# A disintegrin and metalloproteinase with thrombospondin motifs 12 (Adamts12), Mus musculus

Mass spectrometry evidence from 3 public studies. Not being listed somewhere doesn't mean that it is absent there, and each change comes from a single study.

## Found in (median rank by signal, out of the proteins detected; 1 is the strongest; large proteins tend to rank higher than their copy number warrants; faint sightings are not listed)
- 1-cell embryo [rank 1100 of 2500 (1 study)]
- lung fibroblasts [rank 3800 of 7100 (1 study)]

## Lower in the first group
- 450 mOsm/l medium vs 350 mOsm/l control, both at 37 °C, in quiescent primary lung fibroblasts from mice, grown to confluence in culture: 1.7x (n=2)

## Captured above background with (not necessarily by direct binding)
- LysoTag lysosome IP vs mock IP, VPS35 D620N, in anti-HA pull-downs from immortalized mouse embryonic fibroblasts: quantified only in D620N lysosome IP (n=6)